Proteins captured by the alkyne metronidazole probe Metro-P2 in live Helicobacter pylori 26695 versus DMSO-treated cells

Metronidazole is a 5-nitroimidazole prodrug that is reductively activated inside microaerophilic and anaerobic bacteria. The reactive intermediates it forms can covalently modify proteins, including at cysteines. Here, stationary-phase H. pylori cells were treated with Metro-P2, an alkyne-tagged metronidazole probe that lacks the ether linkage of the more potent probes in the series. Labelled proteins were then clicked to biotin azide and captured on avidin beads, and the captures were compared with those from vehicle-treated cells processed the same way.

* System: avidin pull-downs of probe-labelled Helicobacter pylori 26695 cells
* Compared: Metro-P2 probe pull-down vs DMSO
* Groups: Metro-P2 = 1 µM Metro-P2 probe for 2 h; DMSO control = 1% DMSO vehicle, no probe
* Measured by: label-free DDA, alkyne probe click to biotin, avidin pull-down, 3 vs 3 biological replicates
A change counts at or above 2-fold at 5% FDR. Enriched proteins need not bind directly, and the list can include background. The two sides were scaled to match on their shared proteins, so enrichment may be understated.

Of 728 proteins compared, 1 was enriched.

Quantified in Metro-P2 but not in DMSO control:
HP_0418 (Ferrochelatase) [O25172]: 3/3 replicates.

Ferrochelatase, the last enzyme of haem biosynthesis, which inserts iron into protoporphyrin, stood out as enriched by this probe. It was not detected in the vehicle pull-downs, so its size of enrichment is not defined and may partly reflect detection near the limit. The thiol peroxidase captured by the ether probes was not among the enriched proteins here.